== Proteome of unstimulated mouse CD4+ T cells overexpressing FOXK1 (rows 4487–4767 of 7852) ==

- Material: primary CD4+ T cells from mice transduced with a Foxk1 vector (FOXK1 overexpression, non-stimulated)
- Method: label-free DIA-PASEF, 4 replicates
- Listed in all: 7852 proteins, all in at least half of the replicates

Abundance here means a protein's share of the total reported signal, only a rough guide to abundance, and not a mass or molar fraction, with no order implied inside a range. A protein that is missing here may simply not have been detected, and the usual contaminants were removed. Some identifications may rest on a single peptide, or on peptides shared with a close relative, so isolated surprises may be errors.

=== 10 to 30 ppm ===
gene,accession,description
Acadsb,Q9DBL1,"Short/branched chain specific acyl-CoA dehydrogenase, mitochondrial"
Acox1,Q9R0H0,Peroxisomal acyl-coenzyme A oxidase 1
Adnp2,Q8CHC8,Activity-dependent neuroprotector homeobox protein 2
Aebp2,Q9Z248,Zinc finger protein AEBP2
Afm,O89020,Afamin
Akr1b7,P21300,Aldo-keto reductase family 1 member B7
Ammecr1,Q9JHT5,Nuclear protein AMMECR1
Ammecr1l,Q8JZZ6,AMMECR1-like protein
Ankle2,Q6P1H6,Ankyrin repeat and LEM domain-containing protein 2
Anln,Q8K298,Anillin
Ano10,Q8BH79,Anoctamin-10
Aph1a,Q8BVF7,Gamma-secretase subunit APH-1A
Art2b,O35975,T-cell ecto-ADP-ribosyltransferase 2
Ascc1,Q9D8Z1,Activating signal cointegrator 1 complex subunit 1
Atf7ip,Q7TT18,Activating transcription factor 7-interacting protein 1
Atg5,Q99J83,Autophagy protein 5
Atp7a,Q64430,Copper-transporting ATPase 1
B3GNT2,Q9Z222,"N-acetyllactosaminide beta-1,3-N-acetylglucosaminyltransferase 2"
Bag4,Q8CI61,BAG family molecular chaperone regulator 4
Bard1,O70445,BRCA1-associated RING domain protein 1
Bcl2,P10417,Apoptosis regulator Bcl-2
Birc2,Q62210,Baculoviral IAP repeat-containing protein 2
Bmi1,P25916,Polycomb complex protein BMI-1
Brd1,G5E8P1,Bromodomain-containing protein 1
Brd7,O88665,Bromodomain-containing protein 7
Brd8,Q8R3B7,Bromodomain-containing protein 8
Brms1,Q99N20,Breast cancer metastasis-suppressor 1 homolog
Bsdc1,Q80Y55,BSD domain-containing protein 1
Btg1,P62325,Protein BTG1
C1galt1,Q9JJ06,Glycoprotein-N-acetylgalactosamine 3-beta-galactosyltransferase 1
Caap1,Q8VDY9,Caspase activity and apoptosis inhibitor 1
Cab39l,Q9DB16,Calcium-binding protein 39-like
Cactin,Q9CS00,Splicing factor Cactin
Camk2g,Q923T9,Calcium/calmodulin-dependent protein kinase type II subunit gamma
Casc3,Q8K3W3,Protein CASC3
Cbx4,O55187,E3 SUMO-protein ligase CBX4
Ccdc167,Q9D162,Coiled-coil domain-containing protein 167
Ccnb2,P30276,G2/mitotic-specific cyclin-B2
Ccnc,Q62447,Cyclin-C
Cdk13,Q69ZA1,Cyclin-dependent kinase 13
Cenpn,Q9CZW2,Centromere protein N
Cep57,Q8CEE0,Centrosomal protein of 57 kDa
Chmp7,Q8R1T1,Charged multivesicular body protein 7
Chp1,P61022,Calcineurin B homologous protein 1
Cilp,Q66K08,Cartilage intermediate layer protein 1
Cisd3,B1AR13,"CDGSH iron-sulfur domain-containing protein 3, mitochondrial"
Clpb,Q60649,Mitochondrial disaggregase
Cnot4,A0A0R4J1K1,"CCR4-NOT transcription complex, subunit 4"
Commd10,Q8JZY2,COMM domain-containing protein 10
Crtc2,Q3U182,CREB-regulated transcription coactivator 2
Cwc27,Q3TKY6,Spliceosome-associated protein CWC27 homolog
Cyb561d2,Q9WUE3,Transmembrane reductase CYB561D2
Dcp1b,Q3U564,mRNA-decapping enzyme 1B
Dctpp1,Q9QY93,dCTP pyrophosphatase 1
Ddx55,Q6ZPL9,ATP-dependent RNA helicase DDX55
Derl2,Q8BNI4,Derlin-2
Derpc,P0CG14,Decreased expression in renal and prostate cancer protein
Dhx58,Q99J87,ATP-dependent RNA helicase DHX58
Donson,Q9QXP4,Protein downstream neighbor of Son
Dpm3,Q9D1Q4,Dolichol-phosphate mannosyltransferase subunit 3
Eif4a2,P10630,Eukaryotic initiation factor 4A-II
Enah,Q03173,Protein enabled homolog
Epm2aip1,Q8VEH5,EPM2A-interacting protein 1
Etnk1,Q9D4V0,Ethanolamine kinase 1
Evi2b,Q8VD58,Protein EVI2B
Extl3,Q6P1H4,Exostoses (Multiple)-like 3
Fam168a,Q8BGZ2,Protein FAM168A
Fam76a,Q922G2,Protein FAM76A
Fancd2,Q80V62,Fanconi anemia group D2 protein homolog
Fibp,Q9JI19,Acidic fibroblast growth factor intracellular-binding protein
Fiz1,Q9WTJ4,Flt3-interacting zinc finger protein 1
Foxo3,Q9WVH4,Forkhead box protein O3
Foxp4,Q9DBY0,Forkhead box protein P4
Gbp8,Q2V6D6,Guanylate-binding protein 8
Gcc2,Q8CHG3,GRIP and coiled-coil domain-containing protein 2
Gde1,Q9JL56,Glycerophosphodiester phosphodiesterase 1
Gemin6,Q9CX53,Gem-associated protein 6
Gfm2,Q8R2Q4,"Ribosome-releasing factor 2, mitochondrial"
Gimap5,Q8BWF2,GTPase IMAP family member 5
Gins2,Q9D600,DNA replication complex GINS protein PSF2
Gle1,Q8R322,mRNA export factor GLE1
Glipr1,Q9CWG1,Glioma pathogenesis-related protein 1
Glrx5,Q80Y14,"Glutaredoxin-related protein 5, mitochondrial"
Gm50478,A0A494BB10,"Predicted gene, 50478"
Gmnn,O88513,Geminin
Gnb4,P29387,Guanine nucleotide-binding protein subunit beta-4
Gng2,P63213,Guanine nucleotide-binding protein G(I)/G(S)/G(O) subunit gamma-2
Gnl3l,Q6PGG6,Guanine nucleotide-binding protein-like 3-like protein
Gpatch4,Q3TFK5,G patch domain-containing protein 4
Gpn1,Q8VCE2,GPN-loop GTPase 1
Gpr132,Q9Z282,Probable G-protein coupled receptor 132
Gprin3,Q8BWS5,G protein-regulated inducer of neurite outgrowth 3
Gstp3,Q8VC73,Glutathione S-transferase
Gstt3,Q99L20,Glutathione S-transferase theta-3
Gtf2h2,Q9JIB4,General transcription factor IIH subunit 2
H2-Q4,Q8HWB2,"Histocompatibility 2, Q region locus 4"
Haus1,Q8BHX1,HAUS augmin-like complex subunit 1
Haus3,Q8QZX2,HAUS augmin-like complex subunit 3
Hdac8,Q8VH37,Histone deacetylase 8
Heatr5b,Q8C547,HEAT repeat-containing protein 5B
Hectd3,Q3U487,E3 ubiquitin-protein ligase HECTD3
Hemk1,Q921L7,MTRF1L release factor glutamine methyltransferase
Hmces,Q8R1M0,Abasic site processing protein HMCES
Hook3,Q8BUK6,Protein Hook homolog 3
Hsd11b1,P50172,11-beta-hydroxysteroid dehydrogenase 1
Hsd17b7,O88736,3-keto-steroid reductase/17-beta-hydroxysteroid dehydrogenase 7
Hspbap1,Q8BK58,HSPB1-associated protein 1
Ifih1,Q8R5F7,Interferon-induced helicase C domain-containing protein 1
Ifitm3,Q9CQW9,Interferon-induced transmembrane protein 3
Ift140,A0A3B2W3F6,Intraflagellar transport 140
Ing4,Q8C0D7,Inhibitor of growth protein 4
Irgm2,A0A140LIF8,Immunity-related GTPase family M protein 2
Itch,Q8C863,E3 ubiquitin-protein ligase Itchy
Itk,Q03526,Tyrosine-protein kinase ITK/TSK
Itm2b,O89051,Integral membrane protein 2B
Itpr2,Q9Z329,"Inositol 1,4,5-trisphosphate-gated calcium channel ITPR2"
Jakmip1,Q8BVL9,Janus kinase and microtubule-interacting protein 1
Jmjd6,Q9ERI5,Bifunctional arginine demethylase and lysyl-hydroxylase JMJD6
Katna1,Q9WV86,Katanin p60 ATPase-containing subunit A1
Kcnv2,Q8CFS6,Potassium voltage-gated channel subfamily V member 2
Lemd2,Q6DVA0,LEM domain-containing protein 2
Lime1,Q9EQR5,Lck-interacting transmembrane adapter 1
Lman2l,P59481,VIP36-like protein
Lonp2,Q9DBN5,"Lon protease homolog 2, peroxisomal"
Lsm11,Q8BUV6,U7 snRNA-associated Sm-like protein LSm11
Ly6c1,P0CW02,Lymphocyte antigen 6C1
Maged2,Q9ER67,MAGE family member D2
Map2k7,Q8CE90,Dual specificity mitogen-activated protein kinase kinase 7
Map6,Q7TSJ2,Microtubule-associated protein 6
Mark3,Q03141,MAP/microtubule affinity-regulating kinase 3
Med24,A6PW47,Mediator of RNA polymerase II transcription subunit 24
Med30,Q9CQI9,Mediator of RNA polymerase II transcription subunit 30
Micu1,Q8VCX5,"Calcium uptake protein 1, mitochondrial"
Micu2,Q8CD10,"Calcium uptake protein 2, mitochondrial"
Mindy2,Q6PDI6,Ubiquitin carboxyl-terminal hydrolase MINDY-2
Mkrn1,Q9QXP6,E3 ubiquitin-protein ligase makorin-1
Morc2a,Q69ZX6,ATPase MORC2A
Mphosph8,Q3TYA6,M-phase phosphoprotein 8
Mrtfb,G3X8R8,Megakaryoblastic leukemia 2 isoform 3
Msh3,A0A087WQ16,DNA mismatch repair protein
Mtatp8,P03930,ATP synthase F(0) complex subunit 8
Mthfsl,L7N466,5-formyltetrahydrofolate cyclo-ligase
Mtif3,Q9CZD5,"Translation initiation factor IF-3, mitochondrial"
Mtmr1,Q9Z2C4,Phosphatidylinositol-3-phosphate phosphatase MTMR1
Mtpap,Q9D0D3,"Poly(A) RNA polymerase, mitochondrial"
Mynn,Q99MD8,Myoneurin
Naa16,Q9DBB4,"N-alpha-acetyltransferase 16, NatA auxiliary subunit"
Nab1,Q61122,NGFI-A-binding protein 1
Nbas,E9Q411,Neuroblastoma amplified sequence
Ncf1,Q09014,Neutrophil cytosol factor 1
Nedd9,O35177,Enhancer of filamentation 1
Nfatc3,Q3UZ64,Nuclear factor of activated T-cells c3 isoform IB-deltaXa
Nfic,P70255,Nuclear factor 1 C-type
Nfkbia,Q9Z1E3,NF-kappa-B inhibitor alpha
Nkap,Q9D0F4,NF-kappa-B-activating protein
Nop53,Q8BK35,Ribosome biogenesis protein NOP53
Nsun5,Q8K4F6,28S rRNA (cytosine-C(5))-methyltransferase
Nudt7,Q99P30,Peroxisomal coenzyme A diphosphatase NUDT7
Nuf2,Q99P69,Kinetochore protein Nuf2
Opa3,Q505D7,Optic atrophy 3 protein homolog
P10404,P10404,MLV-related proviral Env polyprotein
P2rx7,Q9Z1M0,P2X purinoceptor 7
Pag1,Q3U1F9,Phosphoprotein associated with glycosphingolipid-enriched microdomains 1
Pcnt,P48725,Pericentrin
Pcyox1,Q9CQF9,Prenylcysteine oxidase 1
Pdcd2,A0A0R4J0N5,Programmed cell death 2
Pex3,Q9QXY9,Peroxisomal biogenesis factor 3
Pgghg,Q8BP56,Protein-glucosylgalactosylhydroxylysine glucosidase
Phc2,Q9QWH1,Polyhomeotic-like protein 2
Phf20l1,Q8CCJ9,PHD finger protein 20-like protein 1
Phrf1,A6H619,PHD and RING finger domain-containing protein 1
Pimreg,Q8BFY7,Protein PIMREG
Plekhf1,Q3TB82,Pleckstrin homology domain-containing family F member 1
Pofut1,Q91ZW2,GDP-fucose protein O-fucosyltransferase 1
Polk,Q9QUG2,DNA polymerase kappa
Pon2,Q62086,Serum paraoxonase/arylesterase 2
Pop7,Q9DCH2,Ribonuclease P protein subunit p20
Ppfia1,B2RXQ2,Ppfia1 protein
Ppm1h,Q3UYC0,Protein phosphatase 1H
Ppox,P51175,Protoporphyrinogen oxidase
Ppp1r21,Q3TDD9,Protein phosphatase 1 regulatory subunit 21
Ppp3r1,Q63810,Calcineurin subunit B type 1
Ppp4r1,E9PX53,"Protein phosphatase 4, regulatory subunit 1"
Prkdc,P97313,DNA-dependent protein kinase catalytic subunit
Prmt6,Q6NZB1,Protein arginine N-methyltransferase 6
Prr14,Q7TPN9,Proline-rich protein 14
Pten,O08586,"Phosphatidylinositol 3,4,5-trisphosphate 3-phosphatase and dual-specificity protein phosphatase PTEN"
Ptgr1,Q91YR9,Prostaglandin reductase 1
Ptpn23,Q6PB44,Tyrosine-protein phosphatase non-receptor type 23
Pus7l,Q8CE46,Pseudouridylate synthase PUS7L
Q8C708,Q8C708,Transmembrane protein C16orf54 homolog
Rab22a,P35285,Ras-related protein Rab-22A
Rab37,Q9JKM7,Ras-related protein Rab-37
Rbfa,Q6P3B9,"Putative ribosome-binding factor A, mitochondrial"
Rbm45,Q8BHN5,RNA-binding protein 45
Recql,Q9Z129,ATP-dependent DNA helicase Q1
Reep3,Q99KK1,Receptor expression-enhancing protein 3
Rhbdd1,Q8BHC7,Rhomboid-related protein 4
Rmdn1,Q9DCV4,Regulator of microtubule dynamics protein 1
Rnf121,Q8R1Z9,E3 ubiquitin ligase Rnf121
Rps6ka5,Q8C050,Ribosomal protein S6 kinase alpha-5
Rps6kb2,Q9Z1M4,Ribosomal protein S6 kinase beta-2
Rptor,Q8K4Q0,Regulatory-associated protein of mTOR
Rufy1,Q8BIJ7,RUN and FYVE domain-containing protein 1
Sars2,Q9JJL8,"Serine--tRNA ligase, mitochondrial"
Selenos,Q9BCZ4,Selenoprotein S
Serhl,Q9EPB5,Serine hydrolase-like protein
Serpine2,Q07235,Glia-derived nexin
Setd2,E9Q5F9,Histone-lysine N-methyltransferase SETD2
Setdb1,O88974,Histone-lysine N-methyltransferase SETDB1
Sgsh,Q9EQ08,Heparan N-sulfatase
Sh2d2a,Q9QXK9,SH2 domain-containing protein 2A
Sharpin,Q91WA6,Sharpin
Ska3,Q8C263,SKA complex subunit 3
Sla,Q60898,Src-like-adapter
Slc28a2,O88627,Sodium/nucleoside cotransporter 2
Slc30a5,Q8R4H9,Proton-coupled zinc antiporter SLC30A5
Slc33a1,Q99J27,Acetyl-coenzyme A transporter 1
Slc37a2,Q9WU81,Glucose-6-phosphate exchanger SLC37A2
Snapin,Q9Z266,SNARE-associated protein Snapin
Snx15,Q91WE1,Sorting nexin-15
Snx17,Q8BVL3,Sorting nexin-17
Spast,Q9QYY8,Spastin
Spdl1,Q923A2,Protein Spindly
Srd5a3,Q9WUP4,Polyprenal reductase
Srek1,Q8BZX4,Splicing regulatory glutamine/lysine-rich protein 1
Stat2,Q9QXJ2,Signal transducer and activator of transcription
Stau1,Q9DBE7,Staufen (RNA binding protein) homolog 1 (Drosophila)
Stx11,Q3U5V8,Syntaxin 11
Stx17,Q9D0I4,Syntaxin-17
Stx8,O88983,Syntaxin-8
Stxbp3,Q60770,Syntaxin-binding protein 3
Stxbp5,Q8K400,Syntaxin-binding protein 5
Supt7l,Q9CZV5,STAGA complex 65 subunit gamma
Swi5,A0A0A0MQ99,DNA repair protein SWI5 homolog
Syvn1,Q9DBY1,E3 ubiquitin-protein ligase synoviolin
Tacc1,F8VQ95,"Transforming, acidic coiled-coil containing protein 1"
Taf2,B9EJX5,Transcription initiation factor TFIID subunit 2
Tarbp2,P97473,RISC-loading complex subunit TARBP2
Tbc1d5,Q80XQ2,TBC1 domain family member 5
Tbcel,Q8C5W3,Tubulin-specific chaperone cofactor E-like protein
Tdg,P56581,G/T mismatch-specific thymine DNA glycosylase
Tesc,Q9JKL5,Calcineurin B homologous protein 3
Tex264,E9Q137,Testis-expressed protein 264 homolog
Thap12,Q9CUX1,52 kDa repressor of the inhibitor of the protein kinase
Thbs1,P35441,Thrombospondin-1
Tmco6,Q8BQX5,Transmembrane and coiled-coil domain-containing protein 6
Tmem167b,Q80X45,Protein kish-B
Tmem70,Q921N7,"Transmembrane protein 70, mitochondrial"
Tnfrsf4,P47741,Tumor necrosis factor receptor superfamily member 4
Tor1b,Q9ER41,Torsin-1B
Tprg1l,Q9DBS2,Tumor protein p63-regulated gene 1-like protein
Traf6,P70196,TNF receptor-associated factor 6
Trappc11,B2RXC1,Trafficking protein particle complex subunit 11
Trbv19,A0A0B4J1H4,"T cell receptor beta, variable 19"
Trim32,Q8CH72,E3 ubiquitin-protein ligase TRIM32
Trmt10a,A0A0R4J205,tRNA methyltransferase 10 homolog A
Tubgcp4,Q9D4F8,Gamma-tubulin complex component 4
Tusc3,Q8BTV1,Dolichyl-diphosphooligosaccharide--protein glycosyltransferase subunit TUSC3
Tut1,Q8R3F9,Speckle targeted PIP5K1A-regulated poly(A) polymerase
Txlng,Q8BHN1,Gamma-taxilin
Uap1,Q91YN5,UDP-N-acetylhexosamine pyrophosphorylase
Ube3c,Q80U95,Ubiquitin-protein ligase E3C
Uck1,A2AN37,Uridine-cytidine kinase
Unc119,Q9Z2R6,Protein unc-119 homolog A
Uqcc5,Q8C1Q6,Ubiquinol-cytochrome c reductase complex assembly factor 5
Usp38,Q8BW70,Ubiquitin carboxyl-terminal hydrolase 38
Vav3,Q9R0C8,Guanine nucleotide exchange factor VAV3
Vnn1,Q9Z0K8,Pantetheinase
Vps13c,Q8BX70,Intermembrane lipid transfer protein VPS13C
Vps50,Q8CI71,Syndetin
Vps53,Q8CCB4,Vacuolar protein sorting-associated protein 53 homolog
Vtn,P29788,Vitronectin
Xdh,Q00519,Xanthine dehydrogenase/oxidase
Zcchc17,Q9ESX4,Zinc finger CCHC domain-containing protein 17
Zdhhc20,Q5Y5T1,Palmitoyltransferase ZDHHC20
Zfp362,B1ASA5,Zinc finger protein 362
Zmym3,Q9JLM4,Zinc finger MYM-type protein 3
Znf143,O70230,Zinc finger protein 143
Znf598,Q80YR4,E3 ubiquitin-protein ligase ZNF598
Zyg11b,Q3UFS0,Protein zyg-11 homolog B